**Eukaryotic translation initiation factor 3 subunit C (EIF3C) in Macaca fascicularis**

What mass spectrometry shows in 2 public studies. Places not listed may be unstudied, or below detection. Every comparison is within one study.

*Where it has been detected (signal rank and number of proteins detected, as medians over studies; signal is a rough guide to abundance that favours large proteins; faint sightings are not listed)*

- liver | rank 900 of 4300 (1 study)
- cerebral cortex | rank 1200 of 5300 (1 study)
- spinal cord | rank 1500 of 5200 (1 study)